== FAS1 domain-containing protein (VIT_12s0057g01020) in Vitis vinifera ==

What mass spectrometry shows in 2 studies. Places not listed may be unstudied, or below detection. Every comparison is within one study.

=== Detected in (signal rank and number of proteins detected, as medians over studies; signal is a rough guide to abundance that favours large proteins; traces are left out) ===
leaf petiole  no. 280 of 3900 (1 study)
leaf petiole (Vitis vinifera with Grapevine red blotch virus)  no. 560 of 4000 (1 study)
young leaf (Vitis vinifera with Grapevine red blotch virus)  no. 670 of 2400 (1 study)
young leaf  no. 700 of 2400 (1 study)
leaf (Vitis vinifera with Grapevine red blotch virus)  no. 1100 of 3000 (1 study)
leaf  no. 1800 of 2900 (1 study)

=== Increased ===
berry mesocarp of Niagara Rosada grapevine | post-veraison vs pre-veraison | 1.7-fold (n=3)